Pseudomonas aeruginosa PslA (pslA)

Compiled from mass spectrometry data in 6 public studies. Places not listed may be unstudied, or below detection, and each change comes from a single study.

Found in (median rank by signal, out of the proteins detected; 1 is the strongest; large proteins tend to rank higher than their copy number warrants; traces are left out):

- cultured cells [no. 1400 of 3800 (4 studies, 1100 to 2000)]
- cultured cells (Pseudomonas aeruginosa with Pseudomonas phage WCHPA-P1) [no. 1800 of 3400 (1 study)]

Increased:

- carbenicillin (4 h) vs untreated 4 h control [Pseudomonas aeruginosa clinical isolate LESB58 grown in cation-adjusted Mueller-Hinton broth]: 1.8× (n=4)

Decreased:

- piperacillin (4 h) vs untreated 4 h control [Pseudomonas aeruginosa clinical isolate LESB58 grown in cation-adjusted Mueller-Hinton broth]: 1.7× (n=4)